== F25B5.3, Putative cytosolic 5'-nucleotidase 3, Caenorhabditis elegans ==

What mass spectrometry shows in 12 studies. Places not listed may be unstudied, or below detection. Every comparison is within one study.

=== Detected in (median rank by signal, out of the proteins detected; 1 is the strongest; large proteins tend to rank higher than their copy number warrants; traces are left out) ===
  whole organism — #2200 of 4800 (2 studies, 2100 to 2200)
  young adult — #2500 of 5200 (2 studies, 2200 to 2700)
  L4 larva — #2900 of 6000 (1 study)
  whole animal — #2900 of 5200 (2 studies, 2900 to 3000)
  whole body — #3000 of 5300 (4 studies, 2800 to 3300)

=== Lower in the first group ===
  UV-B (60 mJ/cm2, 6 h) vs mock treatment, in whole L1 larvae of Caenorhabditis elegans (wild type N2): 1.7x (n=5)
  UV-B (60 mJ/cm2, 6 h) vs mock treatment, in whole L1 larvae of Caenorhabditis elegans lin-52(n771) mutants: 1.6x (n=5)
  ufd-3 mutant vs wild type, in whole Caenorhabditis elegans worms: 1.8x (n=3)
  adult day 12 vs adult day 2, both control RNAi, in whole adult Caenorhabditis elegans worms fed E. coli HT115: 4.9x (n=5)
  cisplatin (300 ug/ml, 6 h) vs untreated, in sek-1 mutants, in 1-day-old adult Caenorhabditis elegans sek-1 mutant worms: 1.4x (n=4)